Title: TUBB4 – Tubulin beta-4 chain in Oryza sativa

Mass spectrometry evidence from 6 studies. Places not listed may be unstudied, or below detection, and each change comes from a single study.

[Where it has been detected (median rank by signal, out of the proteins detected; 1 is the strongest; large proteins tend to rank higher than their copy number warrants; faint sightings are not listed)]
  cultured cells — no. 19 of 1900 (1 study)
  leaf — no. 110 of 7500 (3 studies, 16 to 250)
  seed — no. 130 of 6000 (1 study)
  anther — no. 71 of 1700 (1 study)
  shoot — no. 160 of 4300 (1 study)
  shoot (Oryza sativa with Rhizoctonia solani) — no. 180 of 4300 (1 study)

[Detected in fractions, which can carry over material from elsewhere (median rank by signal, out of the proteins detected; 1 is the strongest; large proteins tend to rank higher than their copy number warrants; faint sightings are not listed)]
  shoot, extracellular vesicles — no. 300 of 3900 (1 study)
  shoot, extracellular vesicles (Oryza sativa with Rhizoctonia solani) — no. 280 of 3300 (1 study)

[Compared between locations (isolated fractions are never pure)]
  seed vs leaf — Oryza sativa — 1.9× lower (n=3)